== RNA polymerase II degradation factor 1 (DEF1) in Candida albicans ==

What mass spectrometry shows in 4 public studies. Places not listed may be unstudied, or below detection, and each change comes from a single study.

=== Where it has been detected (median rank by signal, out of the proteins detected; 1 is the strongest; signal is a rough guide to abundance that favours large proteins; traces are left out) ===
cultured cells | rank 530 of 3600 (3 studies, 490 to 570)
bone marrow-derived macrophages (Mus musculus with Candida albicans) | rank 4000 of 9300 (1 study)

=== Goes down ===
60 min copper stress vs before copper, wild type — Candida albicans cells — 2-fold (n=2)